# Homo sapiens CYP17A1 – Steroid 17-alpha-hydroxylase/17,20 lyase

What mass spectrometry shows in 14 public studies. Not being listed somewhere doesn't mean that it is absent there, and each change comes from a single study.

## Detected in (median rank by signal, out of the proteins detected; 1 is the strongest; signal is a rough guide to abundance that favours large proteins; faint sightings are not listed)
* adrenal gland; rank 14 of 6300 (3 studies, 6 to 200)
* adrenal medulla; rank 11 of 2400 (1 study)
* testis; rank 360 of 3900 (2 studies, 92 to 630)
* kidney cortex; rank 1900 of 4600 (2 studies, 1800 to 2100)
* kidney tubulointerstitium; rank 2600 of 6800 (1 study)
* granulosa cells; rank 2200 of 4600 (2 studies, 2100 to 2400)
* kidney; rank 2500 of 4800 (2 studies, 2000 to 2900)

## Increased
* adrenal gland tissue from children | adrenocortical tumour vs normal adrenal tissue | 3.1-fold (n=32)
* in vitro differentiated human SGBS adipocytes | 10 µM BPA vs DMSO (4 days) | 6.8-fold (n=4)
* in vitro differentiated human SGBS adipocytes | 10 µM BPS vs DMSO (4 days) | 2.3-fold (n=4)
* formalin-fixed paraffin-embedded testis biopsies from men with azoospermia | Sertoli cell only syndrome vs obstructive azoospermia with normal spermatogenesis | 1.6-fold (n=9)

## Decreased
* in vitro differentiated human SGBS adipocytes | 10 µM TBBPA vs DMSO (8 days) | quantified only in DMSO 8 days (n=4)
* in vitro differentiated human SGBS adipocytes | 10 µM TBBPS vs DMSO (8 days) | 2.3-fold (n=4)
* in vitro differentiated human SGBS adipocytes | 10 µM TCBPA vs DMSO (8 days) | quantified only in DMSO 8 days (n=4)